# Arabidopsis thaliana Superoxide dismutase [Fe] 3, chloroplastic (FSD3) [Q9FMX0]

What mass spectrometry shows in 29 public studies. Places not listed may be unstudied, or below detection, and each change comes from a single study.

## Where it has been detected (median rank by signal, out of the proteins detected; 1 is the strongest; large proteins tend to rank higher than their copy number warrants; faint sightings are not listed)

* rosette | no. 1700 of 4600 (2 studies)
* seedling | no. 1700 of 4500 (14 studies, middle half 1500 to 2200)
* leaf | no. 1400 of 3000 (3 studies, 1100 to 1400)
* whole plant | no. 1800 of 4600 (5 studies, 1600 to 3100)
* shoot | no. 2100 of 6000 (3 studies, 2100 to 2900)
* seed | no. 3300 of 7800 (1 study)

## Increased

* imbibed (48 h) vs freshly harvested seeds, polysomal fraction, in seeds of Arabidopsis thaliana accession Col-0: 4.2x (n=3)
* 24 h white light vs 0 h (etiolated), in whole seedlings of Arabidopsis thaliana Col-0 grown 3 days in the dark: 1.7x (n=3)
* 48 h white light vs 0 h (etiolated), in whole seedlings of Arabidopsis thaliana Col-0 grown 3 days in the dark: 1.8x (n=3)
* 72 h white light vs 0 h (etiolated), in whole seedlings of Arabidopsis thaliana Col-0 grown 3 days in the dark: 1.8x (n=3)

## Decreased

* Cvi-0 vs Col-0, imbibed seeds, polysomal fraction, in seeds of Arabidopsis thaliana accession Cvi-0 vs seeds of Arabidopsis thaliana accession Col-0: 3.4x (n=3)
* nitrogen starvation vs control with nitrogen, in Arabidopsis thaliana Col-0 plants: 1.6x (n=4)
* nitrogen starvation vs control with nitrogen, in atg5 knockout, in Arabidopsis thaliana plants: 2.4x (n=4)
* nitrogen starvation vs control with nitrogen, in atg7 knockout, in Arabidopsis thaliana plants: 1.6x (n=4)
* nitrogen starvation vs control with nitrogen, in atg8 nine-gene mutant, in Arabidopsis thaliana plants: 2.2x (n=4)

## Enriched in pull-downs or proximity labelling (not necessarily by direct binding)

* 3HA-mCherry-FD pull-down vs control pull-down, in anti-HA pull-downs of nuclear extracts from Arabidopsis thaliana seedlings: 2.2x (n=3)